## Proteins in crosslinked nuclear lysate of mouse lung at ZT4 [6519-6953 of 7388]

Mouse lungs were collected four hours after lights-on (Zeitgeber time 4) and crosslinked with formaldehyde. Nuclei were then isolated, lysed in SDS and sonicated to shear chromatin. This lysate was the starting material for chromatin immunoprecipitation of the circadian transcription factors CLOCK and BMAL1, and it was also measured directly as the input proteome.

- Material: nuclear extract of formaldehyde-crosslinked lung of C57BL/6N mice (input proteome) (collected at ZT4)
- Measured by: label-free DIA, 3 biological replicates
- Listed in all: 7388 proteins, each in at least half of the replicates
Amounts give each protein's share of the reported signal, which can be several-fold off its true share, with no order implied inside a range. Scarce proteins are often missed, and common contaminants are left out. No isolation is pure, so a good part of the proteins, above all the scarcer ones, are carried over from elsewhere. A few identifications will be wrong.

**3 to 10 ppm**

| Gene name | Usual location |
| --- | --- |
| Aars2 | mitochondrion |
| Abl2 | cytoplasm and cytoskeleton |
| Acan | secreted and extracellular space |
| Ache | synapse and secreted |
| Acyp2 |  |
| Adap2 | cytoplasm and cell membrane |
| Adarb1 | nucleus and nucleolus |
| Afg2b | cytoplasm and cytoskeleton |
| Agap3 | cytoplasm |
| Akr1c19 |  |
| Aldoc |  |
| Ap4b1 | Golgi |
| Ap5s1 |  |
| Apobr | cell membrane |
| Arb2a | nucleus and cytoplasm |
| Arl2bp | cytoplasm and mitochondrion |
| Atg2a | preautophagosomal structure membrane and lipid droplet |
| Atm | nucleus and cytoplasmic vesicle |
| Atn1 | cytoplasm and perinuclear region |
| Atp13a3 | recycling endosome membrane and early endosome membrane |
| Atp5a1 |  |
| Atp6v0a2 | cell membrane and endosome membrane |
| Axl | cell membrane |
| B3galt6 | Golgi |
| B4galt3 | Golgi |
| Bag4 | cytoplasm |
| Basp1 | cell membrane and cell projection |
| Bloc1s1 | mitochondrion and cytoplasm |
| Bltp1 | cell membrane and endoplasmic reticulum |
| Bop1 | nucleus and nucleolus |
| Brat1 | nucleus and cytoplasm |
| Cacul1 |  |
| Calhm2 | cell membrane |
| Camk1d | cytoplasm and nucleus |
| Camlg | endoplasmic reticulum |
| Cand2 | nucleus |
| Casp9 |  |
| Casz1 | nucleus |
| Ccl6 | secreted |
| Ccser1 |  |
| Cd163 | secreted and cell membrane |
| Cd226 | cell membrane |
| Cdk7 | nucleus and cytoplasm |
| Ceacam1 | cell membrane and lateral cell membrane |
| Cep68 | cytoplasm and cytoskeleton |
| Cep85 | cytoplasm and cytoskeleton |
| Cers5 | endoplasmic reticulum |
| Cfhr1 |  |
| Chchd7 | mitochondrion |
| Chd3 |  |
| Chdh | mitochondrion |
| Cilp2 | secreted and extracellular space |
| Ciz1 |  |
| Clcn5 | Golgi and endosome membrane |
| Clp1 | nucleus |
| Col7a1 | secreted and extracellular space |
| Coq10a |  |
| Coq7 | mitochondrion |
| Cox17 | mitochondrion and cytoplasm |
| Cox7a2l | mitochondrion |
| Cpn1 | secreted and extracellular space |
| Cracd | cytoplasm and cytosol |
| Ctnnal1 | cytoplasm and cytoskeleton |
| Cuedc2 | cytoplasm and nucleus |
| Cyp2a5 | endoplasmic reticulum and microsome membrane |
| Cyp4f16 |  |
| Dapp1 | cytoplasm and membrane |
| Dars2 | mitochondrion |
| Dcaf13 | nucleus and nucleolus |
| Dck | nucleus |
| Ddx3y | cytoplasm and nucleus |
| Dis3l | cytoplasm |
| Dnase1l1 | endoplasmic reticulum |
| Dusp12 | nucleus and cytoplasm |
| Dxo | nucleus |
| Efhc1 | cytoplasm and cytoskeleton |
| Emcn | membrane |
| Emg1 | nucleus and nucleolus |
| Erich3 | cell projection and cilium |
| Evi5l |  |
| Ezh1 | nucleus |
| Fads3 | endoplasmic reticulum |
| Fam104a |  |
| Fam177a1 |  |
| Fam3a | secreted |
| Fbxo46 |  |
| Fdft1 | endoplasmic reticulum |
| Fgd2 | cytoplasm and nucleus |
| Fggy |  |
| Fig4 | endosome membrane |
| Fitm2 | endoplasmic reticulum |
| Fiz1 | cytoplasm and nucleus |
| Flt4 | cell membrane and cytoplasm |
| Flywch1 | nucleus and chromosome |
| Fntb |  |
| Focad | cell junction and focal adhesion |
| Fv4 |  |
| Galc | lysosome |
| Galnt18 | Golgi |
| Gda |  |
| Gimap9 |  |
| Glmn |  |
| Gmds |  |
| Gmeb2 | nucleus and cytoplasm |
| Gnpnat1 | Golgi and endosome membrane |
| Gpn1 | cytoplasm and nucleus |
| Grtp1 |  |
| Gtf2e1 | nucleus |
| Gtpbp2 |  |
| Haao | cytoplasm and cytosol |
| Hbegf | secreted and extracellular space |
| Heatr3 |  |
| Hgsnat | lysosome |
| Hmgxb4 |  |
| Hoxa9/Hoxd10/Hoxc10/… | nucleus and cytoplasm |
| Hps1 |  |
| Hps5 | cytoplasm and cytosol |
| Ifi211 | nucleus |
| Ift172 | cell projection and cilium |
| Igkv8-24 |  |
| Iglc1 |  |
| Il18 | cytoplasm and secreted |
| Il1rap | cell membrane and secreted |
| Il33 | nucleus and chromosome |
| Inpp5f | membrane and clathrin-coated pit |
| Ints10 | nucleus |
| Isca1 | mitochondrion |
| Iyd | cell membrane and cytoplasmic vesicle membrane |
| Jpt1 | nucleus and cytoplasm |
| Katnal1 | cytoplasm and cytoskeleton |
| Kctd21 |  |
| Kctd7 | cell membrane and cytoplasm |
| Kdm5a | nucleus and nucleolus |
| Kxd1 | lysosome |
| Lbp | secreted and cytoplasmic granule membrane |
| Ldlrap1 | cytoplasm |
| Lias | mitochondrion |
| Lmod2 | cytoplasm and myofibril |
| Lox | secreted and extracellular space |
| Lrrc58 |  |
| Lztfl1 | cytoplasm |
| Map2k7 | nucleus and cytoplasm |
| Mapda |  |
| Med16 | nucleus |
| Med20 | nucleus |
| Med22 | nucleus |
| Mettl14 | nucleus |
| Mettl15 | mitochondrion |
| Miga2 | mitochondrion |
| Mnat1 | nucleus |
| Mocs2 | cytoplasm and cytosol |
| Mon1a |  |
| Mpc1 | mitochondrion |
| Mrgbp | nucleus |
| Mtg1 | mitochondrion |
| Nacc1 | nucleus and cytoplasm |
| Nagpa | Golgi |
| Ncam1 | cell membrane |
| Ncaph | nucleus and cytoplasm |
| Ncbp2 | nucleus and cytoplasm |
| Ncoa1 | nucleus |
| Ngb | cytoplasm and cytosol |
| Nol8 | nucleus and nucleolus |
| Nr2c1 | nucleus and pml body |
| Nr2f6 | nucleus |
| Nsd2 | nucleus and chromosome |
| Nsmce3 | cytoplasm and nucleus |
| Nudt2 |  |
| Nvl | nucleus and nucleolus |
| Nwd1 | cytoplasm and cytosol |
| Nxt2 | nucleus and cytoplasm |
| Oas1a | cytoplasm and mitochondrion |
| Oasl2 |  |
| Orm1 | secreted |
| Pabir1 | nucleus and cytoplasm |
| Pank1 | nucleus and nucleolus |
| Papola | nucleus |
| Parg | nucleus |
| Pax2 | nucleus |
| Pcmtd2 | cytoplasm |
| Pdcd11 | nucleus and nucleolus |
| Pex13 | peroxisome |
| Phaf1 | cytoplasm and preautophagosomal structure |
| Phrf1 |  |
| Pigg |  |
| Pld3 | endoplasmic reticulum and lysosome |
| Plekhg5 | cytoplasm and perinuclear region |
| Plscr2 | membrane |
| Plxdc1 | cell membrane and cell junction |
| Polg2 | mitochondrion |
| Polr2k | nucleus and nucleolus |
| Polr3b | nucleus and cytoplasm |
| Polr3e | nucleus |
| Polrmt | mitochondrion |
| Pom121 | nucleus and nuclear pore complex |
| Pomk | endoplasmic reticulum |
| Ppm1l | membrane |
| Ppp2cb | cytoplasm and nucleus |
| Prkd3 | cytoplasm and membrane |
| Ptp4a1 | cell membrane and early endosome |
| Q80WR5 | nucleus |
| Qrsl1 | mitochondrion |
| Rab13 | cell membrane and cytoplasmic vesicle membrane |
| Rab3d | cell membrane |
| Rabepk | cytoplasm and endosome membrane |
| Raf1 | cytoplasm and cell membrane |
| Rassf1 | cytoplasm and cytoskeleton |
| Rbis | nucleus and nucleolus |
| Rbm19 | nucleus and nucleolus |
| Rbms2 | nucleus |
| Rbpj | nucleus and cytoplasm |
| Reep6 | endoplasmic reticulum and cytoplasmic vesicle |
| Rel | nucleus |
| Retn | secreted |
| Rfc2 | nucleus |
| Rgl3 |  |
| Robo2 | membrane |
| Ror2 | cell membrane |
| Rp1 | cytoplasm and cytoskeleton |
| Rpp40 | nucleus and nucleolus |
| Rpusd2 |  |
| Rsrc2 |  |
| Rsrp1 | nucleus |
| Scai | membrane and nucleus |
| Scin | cytoplasm and cytoskeleton |
| Secisbp2 | cytoplasm and nucleus |
| Selenon | endoplasmic reticulum |
| Sema3g | secreted |
| Senp8 |  |
| Setd2 | nucleus and chromosome |
| Sh2d3c | cytoplasm and cell membrane |
| Sigmar1 | nucleus and cytoplasmic vesicle |
| Slc12a9 | cell membrane and lysosome |
| Slc22a8 | basolateral cell membrane |
| Slc25a45 | mitochondrion |
| Slc2a1 | cell membrane and photoreceptor inner segment |
| Slc6a6 | cell membrane |
| Smcr8 | cytoplasm and nucleus |
| Smg8 |  |
| Sos1 |  |
| Spryd3 |  |
| Spryd7 |  |
| Srcin1 | cytoplasm and cytoskeleton |
| St7 | membrane |
| Stn1 | nucleus and chromosome |
| Surf1 | mitochondrion |
| Svs5 | secreted and extracellular space |
| Taf2 | nucleus |
| Tbc1d23 | Golgi and cytoplasmic vesicle |
| Tbc1d24 | cell membrane and cytoplasm |
| Tbl3 | nucleus and nucleolus |
| Tctn3 | membrane |
| Thbs4 | endoplasmic reticulum and sarcoplasmic reticulum |
| Thsd7a | cell membrane and cell projection |
| Tle3 | nucleus |
| Tle4 | nucleus |
| Tm9sf1 | lysosome and cytoplasmic vesicle |
| Tmcc1 | endoplasmic reticulum |
| Tmem135 | mitochondrion and peroxisome |
| Tmem204 | cell junction and adherens junction |
| Tmem38b | endoplasmic reticulum |
| Tmem68 | endoplasmic reticulum |
| Tnrc18 |  |
| Toe1 | nucleus and nucleolus |
| Tomm40l | mitochondrion |
| Top2a | cytoplasm and nucleus |
| Tpbg | cell membrane |
| Tpgs1 | cytoplasm and cytoskeleton |
| Traf2 | cytoplasm |
| Traf3ip1 | cytoplasm and cytoskeleton |
| Trpc4 | cell membrane |
| Trpm7 | cell membrane and cytoplasmic vesicle membrane |
| Tsc1 | lysosome and cytoplasm |
| Ttc27 |  |
| Tubal3 | cytoplasm and cytoskeleton |
| Tubgcp4 | cytoplasm and cytoskeleton |
| Tulp3 | nucleus and cell membrane |
| Tyms | nucleus and cytoplasm |
| Ubr5 | nucleus and cytoplasm |
| Ubtd2 | cytoplasm |
| Uck2 |  |
| Ulk1 | cytoplasm and cytosol |
| Usp34 |  |
| Vhl | cytoplasm and cell membrane |
| Vnn1 | cell membrane |
| Vps13b | recycling endosome membrane and cytoplasmic vesicle |
| Vps37b | late endosome membrane |
| Wdfy2 | endosome and early endosome |
| Wdr83 | cytoplasm and lysosome |
| Wdtc1 |  |
| Wipf3 | cytoplasm |
| Xpr1 | cell membrane |
| Zbed3 | cytoplasm and membrane |
| Zbtb16 |  |
| Zcchc2 |  |
| Zdhhc17 | Golgi and cytoplasmic vesicle membrane |
| Zdhhc8 | Golgi and mitochondrion |
| Zfand3 |  |
| Zfp869 |  |
| Zmym4 |  |
| Znf131 | nucleus |
| Znf280d | nucleus |
| Znf318 | nucleus |
| Znf593 | nucleus and nucleolus |
| Znf827 | nucleus and chromosome |

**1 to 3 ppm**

| Gene name | Usual location |
| --- | --- |
| Abcb8 | mitochondrion |
| Abhd17b | cell membrane and recycling endosome membrane |
| Acp2 | lysosome |
| Acsl3 | mitochondrion and peroxisome |
| Adam15 | endomembrane system and cell junction |
| Adck1 | mitochondrion |
| Adgb | cell projection and cilium |
| Aff4 | nucleus and chromosome |
| Amy2a5 | secreted and extracellular space |
| Ankrd10 |  |
| Ap4e1 | Golgi |
| Atp11b | recycling endosome membrane and early endosome |
| Avl9 | recycling endosome and membrane |
| Bcl2l1 | mitochondrion and nucleus |
| Bltp3a |  |
| Bola3 | mitochondrion |
| Bscl2 | endoplasmic reticulum and lipid droplet |
| C1ra | secreted and cell surface |
| Cbx8 | nucleus and chromosome |
| Ccdc40 | cytoplasm and cell projection |
| Ccnl1 | nucleus and nucleoplasm |
| Cdpf1 |  |
| Cers4 | endoplasmic reticulum |
| Cflar |  |
| Chchd5 | mitochondrion |
| Chd1 | nucleus and cytoplasm |
| Cluap1 | cell projection and cilium |
| Cntrob | cytoplasm and cytoskeleton |
| Coa3 | mitochondrion |
| Ctsc | lysosome |
| Cwf19l2 |  |
| Daglb | cell membrane |
| Dhx37 |  |
| Dhx40 |  |
| Dmac2 | mitochondrion |
| Dnah5 | cytoplasm and cytoskeleton |
| Dnajb14 | endoplasmic reticulum and nucleus |
| Dvl2 | cell membrane and cytoplasm |
| Dync2i1 | cell projection and cilium |
| Elf2 | nucleus |
| Elp5 | nucleus and cytoplasm |
| Errfi1 | cytoplasm and cell membrane |
| Fam13a |  |
| Fbxw11 | cytoplasm and nucleus |
| Filip1 | cytoplasm and cytoskeleton |
| Foxred1 | mitochondrion |
| Fpgs | mitochondrion and cytoplasm |
| Gab2 | cytoplasm and cell membrane |
| Gba2 | endoplasmic reticulum and Golgi |
| Gcfc2 | nucleus and nucleoplasm |
| Gpat4 | endoplasmic reticulum |
| Gpsm1 | cytoplasm and cytosol |
| Ift57 | cell projection and cilium |
| Irf5 | cytoplasm and nucleus |
| Kat8 | nucleus and chromosome |
| Kcp | secreted |
| Kmt2d | nucleus |
| Kptn | lysosome and cell projection |
| Malsu1 | mitochondrion |
| Masp1 | secreted |
| Mettl1 | nucleus |
| Mfsd6 | membrane |
| Mgat5 | Golgi and perikaryon |
| Mindy4 |  |
| Mrpl16 | mitochondrion |
| Mrpl51 | mitochondrion |
| Mrpl55 | mitochondrion |
| Mtfmt | mitochondrion |
| Mvd | cytoplasm |
| Naa30 | cytoplasm and nucleus |
| Ncf4 | cytoplasm and cytosol |
| Neu1 | lysosome and cell membrane |
| Nfkbie | cytoplasm |
| Ngef | cytoplasm and membrane |
| Nol6 | nucleus and nucleolus |
| Nop9 |  |
| Nrbf2 | nucleus and cytoplasm |
| Nsun4 | mitochondrion |
| Nudt14 | cytoplasm |
| Nudt6 | cytoplasm and nucleus |
| Otub2 |  |
| Padi2 | cytoplasm |
| Pip5k1a | cell membrane and cytoplasm |
| Pla2g6 | cytoplasm and cell membrane |
| Polr1a | nucleus and nucleolus |
| Polr2d | nucleus |
| Prr3 |  |
| Rexo4 | nucleus and nucleolus |
| Ric1 | cytoplasm and cytosol |
| Rin2 | cytoplasm |
| Rint1 | cytoplasm and endoplasmic reticulum |
| Riok1 | cytoplasm and cytosol |
| Rnf141 | membrane |
| Rnpepl1 |  |
| Rogdi | nucleus and presynapse |
| Rrp36 | nucleus and nucleolus |
| Rrs1 | nucleus and nucleolus |
| Rtf2 | chromosome |
| Runx2 | nucleus and cytoplasm |
| Shkbp1 | lysosome |
| Sidt2 | lysosome and cell membrane |
| Slbp | cytoplasm and nucleus |
| Slc25a22 | mitochondrion |
| Slc38a4 | cell membrane and cell projection |
| Slc7a2 | cell membrane |
| Smyd3 | cytoplasm and nucleus |
| Snx19 | early endosome membrane and cytoplasmic vesicle membrane |
| Snx24 | cytoplasmic vesicle membrane |
| Ssbp3 | nucleus |
| St3gal6 | Golgi |
| Stap2 | cytoplasm and membrane |
| Stradb | nucleus and cytoplasm |
| Tamm41 | mitochondrion |
| Tbc1d14 | Golgi |
| Tbc1d2 | cytoplasm and cytoplasmic vesicle |
| Tbc1d7 | lysosome and cytoplasmic vesicle |
| Thada |  |
| Trappc14 | cytoplasm and cytoskeleton |
| Trdn | sarcoplasmic reticulum membrane |
| Tsga10 | cytoplasm and cytoskeleton |
| Ttl |  |
| Tysnd1 | peroxisome |
| Ubfd1 |  |
| Unkl | cytoplasm and nucleus |
| Upp2 |  |
| Usp53 | cell junction and tight junction |
| Wdr46 | nucleus and nucleolus |
| Zkscan1 | nucleus |
| Zmym2 | nucleus |
| Znf622 | cytoplasm and nucleus |